## Sus scrofa U5 small nuclear ribonucleoprotein TSSC4 (TSSC4)

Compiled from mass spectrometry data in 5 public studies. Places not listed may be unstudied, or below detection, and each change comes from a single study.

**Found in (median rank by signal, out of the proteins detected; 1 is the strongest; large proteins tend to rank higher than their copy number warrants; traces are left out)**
- pancreas [rank 2600 of 6900 (1 study)]
- pancreatic ductal organoids [rank 4300 of 8300 (1 study)]
- longissimus dorsi muscle [rank 3400 of 5100 (1 study)]
- endometrium [rank 3500 of 5100 (1 study)]
- anterior pituitary cells [rank 4200 of 6400 (1 study)]